**Free fatty acids and oxylipins in human plasma from adults with normal liver histology**

Blood plasma was collected during standard-of-care surgery from adults whose liver biopsy showed normal histology, as the reference group for a study of the nonalcoholic fatty liver disease spectrum (steatosis, steatohepatitis and cirrhosis). Free fatty acids and oxygenated fatty acid metabolites (eicosanoids and related oxylipins) were quantified by targeted mass spectrometry with deuterated internal standards.

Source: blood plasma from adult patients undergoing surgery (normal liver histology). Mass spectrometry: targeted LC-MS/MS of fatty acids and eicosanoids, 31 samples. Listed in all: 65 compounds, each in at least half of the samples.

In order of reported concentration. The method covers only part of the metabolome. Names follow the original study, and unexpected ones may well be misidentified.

1. FA 16:0
2. FA 18:0
3. FA 18:2
4. FA 16:1
5. FA 18:1
6. FA 14:0
7. FA 20:4
8. FA 17:0
9. FA 18:3
10. FA 22:6
11. FA 20:2
12. FA 22:5
13. FA 20:3
14. FA 15:0
15. FA 17:1
16. FA 22:4
17. FA 20:1
18. FA 20:5
19. FA 22:1
20. FA 20:0
21. FA 22:2
22. FA 22:0
23. FA 24:1
24. FA 24:0
25. FA 18:4
26. 20-carboxy-arachidonic acid
27. FA 23:0
28. 13-HODE
29. 9-HODE
30. 12-HETE
31. FA 22:3 | found in 29 of 31
32. 12,13-DiHOME
33. 9,10-DiHOME
34. PGFM | found in 21 of 31
35. 9-OxoODE
36. 9,10-EpOME
37. 12-HHTrE | found in 27 of 31
38. 12,13-EpOME
39. 5-HETE
40. 19,20-DiHDPA | found in 29 of 31
41. TXB2 | found in 28 of 31
42. 14,15-DiHETrE
43. 15-HETE
44. HXB3 | found in 24 of 31
45. 13,14-dihydro-15-keto-PGD2 | found in 25 of 31
46. 14-HDoHE | found in 27 of 31
47. 13-OxoODE | found in 20 of 31
48. 12-HEPE | found in 30 of 31
49. PGE2 | found in 27 of 31
50. 8-HETrE | found in 23 of 31
51. 11-HETE
52. 8,9-DiHETrE | found in 26 of 31
53. 5,6-DiHETrE | found in 28 of 31
54. 11,12-DiHETrE | found in 30 of 31
55. tetranor-12-HETE
56. 8-HETE | found in 25 of 31
57. 13-HOTrE | found in 18 of 31
58. 6-keto-PGF1alpha | found in 18 of 31
59. 16-HETE | found in 19 of 31
60. 13,14-dihydro-15-keto-PGF2alpha | found in 17 of 31
61. 18-HETE | found in 22 of 31
62. 9-HOTrE | found in 19 of 31
63. Prostaglandin A2 | found in 26 of 31
64. 15-HETrE | found in 25 of 31
65. 16-HDoHE | found in 21 of 31

Free long-chain fatty acids such as palmitic, stearic and linoleic acid far outweigh the oxylipins; hydroxy-octadecadienoic acids (9- and 13-HODE), HETEs and prostaglandins are orders of magnitude lower. Free palmitate and stearate are also common laboratory background, so their levels may be somewhat inflated.